**UBP6 (Ubiquitin carboxyl-terminal hydrolase 6), Saccharomyces cerevisiae**

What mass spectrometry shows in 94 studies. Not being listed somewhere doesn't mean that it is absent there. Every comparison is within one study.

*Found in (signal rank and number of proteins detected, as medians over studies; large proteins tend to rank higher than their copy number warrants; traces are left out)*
- meiotic cells: rank 370 of 2600 (1 study)
- cultured cells: rank 620 of 3000 (85 studies, middle half 540 to 780)
- colonies: rank 580 of 2500 (1 study)

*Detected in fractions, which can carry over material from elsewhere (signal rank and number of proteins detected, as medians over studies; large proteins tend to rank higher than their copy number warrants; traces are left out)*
- cultured cells, soluble fraction: rank 520 of 2700 (2 studies, 510 to 530)
- cultured cells, crude membranes: rank 620 of 3500 (1 study)
- cultured cells, insoluble fraction: rank 650 of 3300 (1 study)
- cultured cells, cytosol: rank 650 of 2600 (1 study)
- cultured cells, nucleus: rank 900 of 3400 (2 studies, 810 to 980)

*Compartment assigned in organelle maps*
- proteasome: yeast cells

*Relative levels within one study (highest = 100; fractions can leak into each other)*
- fractions of cultured cells: whole 100, crude membranes 53, carbonate-washed membranes 16, ER membranes, Rtn1 immunoisolation 11
- fractions of cultured cells: cytosol 100, 1,000 g pellet 54, 3,000 g pellet 43, 6,000 g pellet 36, down to 78,000 g pellet 23

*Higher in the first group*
- clarified lysate of Saccharomyces cerevisiae BY4742 cells from log-phase culture; desiccated and rehydrated soluble fraction vs total lysate: 1.6-fold (n=3)
- mitochondria isolated from Saccharomyces cerevisiae YPH499 cells; 37 °C vs 23 °C in wild type: 1.7-fold (n=4)

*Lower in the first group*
- soluble fraction of Saccharomyces cerevisiae cultures; 46 °C for 30 min vs 25 °C: 6.5-fold (n=3)
- sucrose gradient fractions of formaldehyde-crosslinked cytoplasmic extracts from Saccharomyces cerevisiae BY4741 cells; 10 mM 3-AT (15 min) vs untreated, monosome fraction: 2.2-fold (n=4)

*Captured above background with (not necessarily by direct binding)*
- anti-HA pull-downs from Saccharomyces cerevisiae cell lysates; HA-PUB1 WT pull-down vs background control pull-down: 7-fold (n=5)
- anti-HA pull-downs from Saccharomyces cerevisiae cell lysates; HA-PUB1 mutant N pull-down vs background control pull-down: 7.1-fold (n=5)

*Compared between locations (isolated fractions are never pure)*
- Saccharomyces cerevisiae cells expressing Elo3 bait grown in SCD complete medium; Elo3-isolated ER membranes vs whole cell lysate: 4.4-fold lower (n=3)
- Saccharomyces cerevisiae cells expressing Rtn1 bait grown in SCD complete medium; Rtn1-isolated ER membranes vs whole cell lysate: 4.5-fold lower (n=3)

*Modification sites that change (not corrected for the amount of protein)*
- S266 phosphorylation (P43593): Saccharomyces cerevisiae wild-type cells grown in synthetic dextrose complete medium; nitrogen starvation vs exponential growth, wild type: 1.7-fold higher (n=6)
- S470 phosphorylation (P43593): Saccharomyces cerevisiae cells grown in SD medium; heat shock vs exponential growth, both untreated: quantified only in heat shock untreated (n=3)
- T389 phosphorylation (P43593): Saccharomyces cerevisiae wild-type cells grown in synthetic dextrose complete medium; nitrogen starvation vs exponential growth, wild type: 1.7-fold lower (n=6)